## Caenorhabditis elegans dsbn-1 (Dysbindin protein homolog)

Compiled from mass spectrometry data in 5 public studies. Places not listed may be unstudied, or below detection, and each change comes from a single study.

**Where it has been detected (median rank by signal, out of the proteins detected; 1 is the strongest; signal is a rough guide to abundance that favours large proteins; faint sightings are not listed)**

  young adult: no. 3000 of 5400 (1 study)
  L4 larva: no. 3500 of 6000 (1 study)
  whole body: no. 3900 of 5800 (2 studies, 3400 to 4300)

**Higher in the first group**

  added Sip1 vs no added chaperone, in soluble fraction of lysate from non-synchronized hsp-17 deletion Caenorhabditis elegans heated at 37 °C: 1.6× (n=4)

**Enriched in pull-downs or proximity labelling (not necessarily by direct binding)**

  DAF-16::TurboID pull-down vs control line pull-down, wild-type background, in streptavidin pull-downs of biotinylated proteins from whole Caenorhabditis elegans animals: quantified only in DAF-16 wild type (n=3)